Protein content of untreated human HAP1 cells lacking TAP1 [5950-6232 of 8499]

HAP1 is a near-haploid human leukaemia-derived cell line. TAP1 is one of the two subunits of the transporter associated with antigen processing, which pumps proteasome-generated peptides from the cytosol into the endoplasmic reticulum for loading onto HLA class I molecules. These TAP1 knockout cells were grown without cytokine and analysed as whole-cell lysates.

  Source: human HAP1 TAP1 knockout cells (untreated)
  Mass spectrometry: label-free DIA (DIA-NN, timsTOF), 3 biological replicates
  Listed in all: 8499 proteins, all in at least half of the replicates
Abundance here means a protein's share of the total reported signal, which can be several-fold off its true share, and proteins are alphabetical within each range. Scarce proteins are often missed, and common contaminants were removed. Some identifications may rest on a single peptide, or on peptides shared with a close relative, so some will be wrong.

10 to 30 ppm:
  ABHD15 Protein ABHD15
  AFAP1 Actin filament-associated protein 1
  AGPAT3 1-acyl-sn-glycerol-3-phosphate acyltransferase gamma
  AJUBA LIM domain-containing protein ajuba
  AKIRIN2 Akirin-2
  ALAS1 5-aminolevulinate synthase, non-specific, mitochondrial
  ALPK1 Alpha-protein kinase 1
  ANGEL2 Protein angel homolog 2
  ANKRD13A Ankyrin repeat domain-containing protein 13A
  AP4E1 AP-4 complex subunit epsilon-1
  APOBEC3C DNA dC->dU-editing enzyme APOBEC-3C
  ARFRP1 ADP-ribosylation factor-related protein 1
  ARHGAP11A Rho GTPase-activating protein 11A
  ARHGEF10 Rho guanine nucleotide exchange factor 10
  ARHGEF16 Rho guanine nucleotide exchange factor 16
  ARSB Arylsulfatase B
  ASL Argininosuccinate lyase
  ATP13A3 Polyamine-transporting ATPase 13A3
  B4GALT1 Beta-1,4-galactosyltransferase 1
  BAG3 BAG family molecular chaperone regulator 3
  BAZ2B Bromodomain adjacent to zinc finger domain protein 2B
  BCAP29 B-cell receptor-associated protein 29
  BCKDK Branched-chain alpha-ketoacid dehydrogenase kinase
  BET1L BET1-like protein
  BLTP3B Bridge-like lipid transfer protein family member 3B
  BRPF1 Peregrin
  C15orf40 UPF0235 protein C15orf40
  C19orf53 Leydig cell tumor 10 kDa protein homolog
  C1orf122 Uncharacterized protein C1orf122
  C1orf50 Uncharacterized protein C1orf50
  C2CD4C C2 calcium-dependent domain-containing protein 4C
  C9orf72 Guanine nucleotide exchange factor C9orf72
  CACNB3 Voltage-dependent L-type calcium channel subunit beta-3
  CALCOCO2 Calcium-binding and coiled-coil domain-containing protein 2
  CAMKV CaM kinase-like vesicle-associated protein
  CCDC71L Coiled-coil domain-containing protein 71L
  CCNY Cyclin-Y
  CD99L2 CD99 antigen-like protein 2
  CDC26 Anaphase-promoting complex subunit CDC26
  CDK10 Cyclin-dependent kinase 10
  CDPF1 Cysteine-rich DPF motif domain-containing protein 1
  CDR2 Cerebellar degeneration-related protein 2
  CENPS Centromere protein S
  CEP250 Centrosome-associated protein CEP250
  CIR1 Corepressor interacting with RBPJ 1
  CKM Creatine kinase M-type
  CMTM4 CKLF-like MARVEL transmembrane domain-containing protein 4
  CNPY3 Protein canopy homolog 3
  CNTNAP1 Contactin-associated protein 1
  COMMD1 COMM domain-containing protein 1
  COQ7 NADPH-dependent 3-demethoxyubiquinone 3-hydroxylase, mitochondrial
  CRTC3 CREB-regulated transcription coactivator 3
  CTNNA2 Catenin alpha-2
  CYB5D2 Neuferricin
  CYB5R4 Cytochrome b5 reductase 4
  CYBRD1 Plasma membrane ascorbate-dependent reductase CYBRD1
  CYP2U1 Cytochrome P450 2U1
  DCHS1 Protocadherin-16
  DDA1 DET1- and DDB1-associated protein 1
  DGKE Diacylglycerol kinase epsilon
  DHDDS Dehydrodolichyl diphosphate synthase complex subunit DHDDS
  DHRS13 Dehydrogenase/reductase SDR family member 13
  DHX34 Probable ATP-dependent RNA helicase DHX34
  DIS3L DIS3-like exonuclease 1
  DOCK5 Dedicator of cytokinesis protein 5
  DOP1B Protein DOP1B
  DPY19L3 Protein C-mannosyl-transferase DPY19L3
  EBF3 Transcription factor COE3
  EFNB3 Ephrin-B3
  EFR3A Protein EFR3 homolog A
  EMSY BRCA2-interacting transcriptional repressor EMSY
  ENTPD6 Ectonucleoside triphosphate diphosphohydrolase 6
  EPHB2 Ephrin type-B receptor 2
  ERCC6 DNA excision repair protein ERCC-6
  ERCC8 DNA excision repair protein ERCC-8
  ESS2 Splicing factor ESS-2 homolog
  ETNK1 Ethanolamine kinase 1
  EXTL2 Exostosin-like 2
  FAM111A Serine protease FAM111A
  FAM241A Uncharacterized protein FAM241A
  FARS2 Phenylalanine--tRNA ligase, mitochondrial
  FASTKD1 FAST kinase domain-containing protein 1, mitochondrial
  FBLIM1 Filamin-binding LIM protein 1
  FGD1 FYVE, RhoGEF and PH domain-containing protein 1
  FIRRM FIGNL1-interacting regulator of recombination and mitosis
  FKBP7 Peptidyl-prolyl cis-trans isomerase FKBP7
  FKRP Ribitol 5-phosphate transferase FKRP
  FPGT Fucose-1-phosphate guanylyltransferase
  FRA10AC1 Protein FRA10AC1
  GAB1 GRB2-associated-binding protein 1
  GAB2 GRB2-associated-binding protein 2
  GADD45GIP1 Large ribosomal subunit protein mL64
  GFOD1 Glucose-fructose oxidoreductase domain-containing protein 1
  GGPS1 Geranylgeranyl pyrophosphate synthase
  GK5 Glycerol kinase 5
  GMEB1 Glucocorticoid modulatory element-binding protein 1
  GORASP1 Golgi reassembly-stacking protein 1
  GPR89A/GPR89B Golgi pH regulator A
  GPSM1 G-protein-signaling modulator 1
  GTF2IRD1 General transcription factor II-I repeat domain-containing protein 1
  GTF3C6 General transcription factor 3C polypeptide 6
  GTPBP2 GTP-binding protein 2
  GUCY1B1 Guanylate cyclase soluble subunit beta-1
  H1-6 Histone H1t
  HAUS2 HAUS augmin-like complex subunit 2
  HDHD3 Haloacid dehalogenase-like hydrolase domain-containing protein 3
  HLCS Biotin--protein ligase
  HMGCR 3-hydroxy-3-methylglutaryl-coenzyme A reductase
  HOMER3 Homer protein homolog 3
  HSP90AB4P Putative heat shock protein HSP 90-beta 4
  HVCN1 Voltage-gated hydrogen channel 1
  ICE1 Little elongation complex subunit 1
  INO80 Chromatin-remodeling ATPase INO80
  ISL2 Insulin gene enhancer protein ISL-2
  ITPRID2 Protein ITPRID2
  JAG1 Protein jagged-1
  JPH1 Junctophilin-1
  KANK2 KN motif and ankyrin repeat domain-containing protein 2
  KAT5 Histone acetyltransferase KAT5
  KATNAL1 Katanin p60 ATPase-containing subunit A-like 1
  KDM4A Lysine-specific demethylase 4A
  KHDRBS3 KH domain-containing, RNA-binding, signal transduction-associated protein 3
  KHNYN Protein KHNYN
  KIAA0319L Dyslexia-associated protein KIAA0319-like protein
  KIAA0586 Protein TALPID3
  KIF18A Kinesin-like protein KIF18A
  KLHL26 Kelch-like protein 26
  KLRG2 Killer cell lectin-like receptor subfamily G member 2
  LARP6 La-related protein 6
  LCOR Ligand-dependent corepressor
  LIN54 Protein lin-54 homolog
  MED10 Mediator of RNA polymerase II transcription subunit 10
  MED27 Mediator of RNA polymerase II transcription subunit 27
  MED30 Mediator of RNA polymerase II transcription subunit 30
  MEF2D Myocyte-specific enhancer factor 2D
  METAP1D Methionine aminopeptidase 1D, mitochondrial
  METTL18 Histidine protein methyltransferase 1 homolog
  MFSD5 Molybdate-anion transporter
  MICU2 Calcium uptake protein 2, mitochondrial
  MLLT10 Protein AF-10
  MLYCD Malonyl-CoA decarboxylase, mitochondrial
  MPPED2 Metallophosphoesterase MPPED2
  MRPL51 Large ribosomal subunit protein mL51
  MSL1 Male-specific lethal 1 homolog
  MSL2 E3 ubiquitin-protein ligase MSL2
  MTMR10 Myotubularin-related protein 10
  MYLK Myosin light chain kinase, smooth muscle
  N4BP2 NEDD4-binding protein 2
  NARF Nuclear prelamin A recognition factor
  NCOA2 Nuclear receptor coactivator 2
  NEIL2 Endonuclease 8-like 2
  NEK1 Serine/threonine-protein kinase Nek1
  NFIB Nuclear factor 1 B-type
  NFYB Nuclear transcription factor Y subunit beta
  NID1 Nidogen-1
  NTAN1 Protein N-terminal asparagine amidohydrolase
  NUDT15 Nucleotide triphosphate diphosphatase NUDT15
  PALM2AKAP2 PALM2-AKAP2 fusion protein
  PDE8A High affinity cAMP-specific and IBMX-insensitive 3',5'-cyclic phosphodiesterase 8A
  PDZD8 PDZ domain-containing protein 8
  PGS1 CDP-diacylglycerol--glycerol-3-phosphate 3-phosphatidyltransferase, mitochondrial
  PIBF1 Progesterone-induced-blocking factor 1
  PICK1 PRKCA-binding protein
  PIF1 ATP-dependent DNA helicase PIF1
  PIK3R1 Phosphatidylinositol 3-kinase regulatory subunit alpha
  PIP4P1 Type 1 phosphatidylinositol 4,5-bisphosphate 4-phosphatase
  PLD6 Mitochondrial cardiolipin hydrolase
  PLEKHM2 Pleckstrin homology domain-containing family M member 2
  PLEKHO2 Pleckstrin homology domain-containing family O member 2
  PLPP1 Phospholipid phosphatase 1
  PNMA1 Paraneoplastic antigen Ma1
  POC5 Centrosomal protein POC5
  POLR2M DNA-directed RNA polymerase II subunit GRINL1A
  POLR3K DNA-directed RNA polymerase III subunit RPC10
  PPFIA3 Liprin-alpha-3
  PPP1R12C Protein phosphatase 1 regulatory subunit 12C
  PPP1R37 Protein phosphatase 1 regulatory subunit 37
  PPP2R3B Serine/threonine-protein phosphatase 2A regulatory subunit B'' subunit beta
  PPP2R5B Serine/threonine-protein phosphatase 2A 56 kDa regulatory subunit beta isoform
  PRDM15 PR domain zinc finger protein 15
  PRELID1 PRELI domain-containing protein 1, mitochondrial
  PRNP Major prion protein
  PRXL2B Prostamide/prostaglandin F synthase
  PSMC3IP Homologous-pairing protein 2 homolog
  PTPN3 Tyrosine-protein phosphatase non-receptor type 3
  PTPRD Receptor-type tyrosine-protein phosphatase delta
  RAB43 Ras-related protein Rab-43
  RAB4B Ras-related protein Rab-4B
  RAP1GAP2 Rap1 GTPase-activating protein 2
  RAP2C Ras-related protein Rap-2c
  RAPGEF1 Rap guanine nucleotide exchange factor 1
  RASSF7 Ras association domain-containing protein 7
  RBBP8 DNA endonuclease RBBP8
  RFLNB Refilin-B
  RHBDD2 Rhomboid domain-containing protein 2
  RILPL1 RILP-like protein 1
  RLIG1 RNA ligase 1
  RNF149 E3 ubiquitin-protein ligase RNF149
  RNF31 E3 ubiquitin-protein ligase RNF31
  RNPC3 RNA-binding region-containing protein 3
  RPS6KA4 Ribosomal protein S6 kinase alpha-4
  SAMD4B Protein Smaug homolog 2
  SCAI Protein SCAI
  SEC14L1 SEC14-like protein 1
  SEC61A2 Protein transport protein Sec61 subunit alpha isoform 2
  SECISBP2 Selenocysteine insertion sequence-binding protein 2
  SELENOI Ethanolaminephosphotransferase 1
  SEMA4F Semaphorin-4F
  SEPHS2 Selenide, water dikinase 2
  SGO1 Shugoshin 1
  SH3D19 SH3 domain-containing protein 19
  SHKBP1 SH3KBP1-binding protein 1
  SIMC1 SUMO-interacting motif-containing protein 1
  SIRT2 NAD-dependent protein deacetylase sirtuin-2
  SKA1 SKA complex subunit 1
  SLC25A23 Mitochondrial adenyl nucleotide antiporter SLC25A23
  SLC25A25 Mitochondrial adenyl nucleotide antiporter SLC25A25
  SLC35A3 UDP-N-acetylglucosamine transporter
  SLC35B3 Adenosine 3'-phospho 5'-phosphosulfate transporter 2
  SLC6A8 Sodium- and chloride-dependent creatine transporter 1
  SLC7A2 Cationic amino acid transporter 2
  SMDT1 Essential MCU regulator, mitochondrial
  SNTB1 Beta-1-syntrophin
  SPG11 Spatacsin
  SPG7 Mitochondrial inner membrane m-AAA protease component paraplegin
  SPIN4 Spindlin-4
  SPINT2 Kunitz-type protease inhibitor 2
  STAM2 Signal transducing adapter molecule 2
  STIM2 Stromal interaction molecule 2
  STX16 Syntaxin-16
  SUPT20H Transcription factor SPT20 homolog
  SVIP Small VCP/p97-interacting protein
  SYNM Synemin
  TAF1C TATA box-binding protein-associated factor RNA polymerase I subunit C
  TAF3 Transcription initiation factor TFIID subunit 3
  TANGO6 Transport and Golgi organization protein 6 homolog
  TATDN3 Deoxyribonuclease TATDN3
  TBC1D22A TBC1 domain family member 22A
  TBL1X F-box-like/WD repeat-containing protein TBL1X
  TCEAL1 Transcription elongation factor A protein-like 1
  TEDC1 Tubulin epsilon and delta complex protein 1
  TFE3 Transcription factor E3
  TGFBR1 TGF-beta receptor type-1
  TLE1 Transducin-like enhancer protein 1
  TMEM101 Transmembrane protein 101
  TMEM115 Transmembrane protein 115
  TMEM131 Transmembrane protein 131
  TMEM132A Transmembrane protein 132A
  TMEM135 Transmembrane protein 135
  TMEM237 Transmembrane protein 237
  TMEM259 Membralin
  TMEM41A Transmembrane protein 41A
  TMEM62 Transmembrane protein 62
  TMEM63B Mechanosensitive cation channel TMEM63B
  TMOD2 Tropomodulin-2
  TNIK TRAF2 and NCK-interacting protein kinase
  TOR3A Torsin-3A
  TPD52L1 Tumor protein D53
  TRAF3IP1 TRAF3-interacting protein 1
  TRIM14 Tripartite motif-containing protein 14
  TRMT10A tRNA methyltransferase 10 homolog A
  TRMT2B tRNA (uracil-5-)-methyltransferase homolog B
  TSPY2/TSPY3/TSPY4/… Testis-specific Y-encoded protein 2
  TTC7A Tetratricopeptide repeat protein 7A
  TWNK Twinkle mtDNA helicase
  UBE2B Ubiquitin-conjugating enzyme E2 B
  UBE2E3 Ubiquitin-conjugating enzyme E2 E3
  UGCG Ceramide glucosyltransferase
  UNC93B1 Protein unc-93 homolog B1
  USP37 Ubiquitin carboxyl-terminal hydrolase 37
  VPS37C Vacuolar protein sorting-associated protein 37C
  VPS8 Vacuolar protein sorting-associated protein 8 homolog
  WDR81 WD repeat-containing protein 81
  WEE1 Wee1-like protein kinase
  WIPF1 WAS/WASL-interacting protein family member 1
  WWTR1 WW domain-containing transcription regulator protein 1
  XPA DNA repair protein complementing XP-A cells
  ZBED4 Zinc finger BED domain-containing protein 4
  ZMYM1 Zinc finger MYM-type protein 1
  ZNF184 Zinc finger protein 184
  ZNF217 Zinc finger protein 217
  ZNF451 E3 SUMO-protein ligase ZNF451
  ZNF512B Zinc finger protein 512B